# Q9UEI6 (Polio virus related protein 2, alpha isoform), Homo sapiens

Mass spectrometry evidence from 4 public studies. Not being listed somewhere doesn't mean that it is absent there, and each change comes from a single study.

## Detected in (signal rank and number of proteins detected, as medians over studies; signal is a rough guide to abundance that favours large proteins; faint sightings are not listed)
* gingival fibroblasts (Homo sapiens with Human alphaherpesvirus 1) [no. 2700 of 5200 (1 study)]
* coronary artery smooth muscle cells [no. 2700 of 4000 (1 study)]

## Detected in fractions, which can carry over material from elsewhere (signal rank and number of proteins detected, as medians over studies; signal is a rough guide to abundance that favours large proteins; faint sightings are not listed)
* A549 cells, early endosomes (Homo sapiens with Influenza A virus) [no. 1400 of 7400 (1 study)]
* A549 cells, late endosomes (Homo sapiens with Influenza A virus) [no. 1400 of 7200 (1 study)]

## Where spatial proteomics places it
* plasma membrane [HEK293 cells]

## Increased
* human gingival fibroblasts cultured in vitro; HSV-1 infection 36 h vs 0 h: 1.5x (n=3)
* human gingival fibroblasts cultured in vitro; HSV-1 infection 48 h vs 0 h: 1.7x (n=3)